ND1 (NADH-ubiquinone oxidoreductase chain 1) in Homo sapiens [A0A0G2UNI1]

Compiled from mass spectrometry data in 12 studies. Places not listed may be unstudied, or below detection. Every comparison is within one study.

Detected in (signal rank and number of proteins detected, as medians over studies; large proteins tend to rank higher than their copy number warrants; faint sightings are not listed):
organotypic epidermis: #2200 of 6700 (1 study)
meninges: #1500 of 2400 (1 study)
craniopharyngioma: #2600 of 5300 (1 study)
colon mucosa: #2000 of 3300 (1 study)
blood platelets: #2600 of 4100 (1 study)
A549 cells: #4700 of 8200 (1 study)
HepG2 cells: #4800 of 7800 (1 study)
TIG-3 cells: #4400 of 6700 (1 study)
breast: #4800 of 7300 (1 study)
HMC3 cells: #5100 of 8200 (1 study)
MCF7 cells: #5300 of 8300 (1 study)
HEK293 cells: #5400 of 8200 (1 study)

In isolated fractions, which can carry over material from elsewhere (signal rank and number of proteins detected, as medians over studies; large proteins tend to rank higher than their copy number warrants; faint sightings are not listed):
kidney tubulointerstitium, cellular fraction: #520 of 2000 (1 study)
glomerulus, cellular fraction: #650 of 2300 (1 study)

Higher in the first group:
triple-negative breast tumor vs matched adjacent non-tumor tissue [surgically resected breast tissue from patients with triple-negative breast cancer]: 1.7x (n=9)

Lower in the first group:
primary colorectal cancer tumour vs normal colon tissue [formalin-fixed paraffin-embedded tissue from colorectal cancer patients]: 1.6x (n=16)
pancreatic ductal adenocarcinoma vs normal [formalin-fixed paraffin-embedded pancreas tissue from people]: 1.5x (n=9)